== LOC100037476 Starch synthase, chloroplastic/amyloplastic, Glycine max [A1YZE0] ==

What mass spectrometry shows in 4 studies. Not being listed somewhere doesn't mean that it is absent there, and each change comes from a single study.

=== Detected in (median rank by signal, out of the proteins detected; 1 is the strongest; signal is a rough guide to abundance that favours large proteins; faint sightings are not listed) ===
- leaf	#1200 of 4500 (2 studies, 23 to 2300)
- alternative protein food	#1400 of 4300 (1 study)

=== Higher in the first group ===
- roots including hypocotyl of 4-day-old soybean seedlings, cultivar Enrei | flooding (2 days) vs non-flooded, in wild type | 1.8× (n=3)
- roots including hypocotyl of 4-day-old soybean seedlings, flooding-tolerant mutant line | flooding (2 days) vs non-flooded, in mutant line | 2.5× (n=3)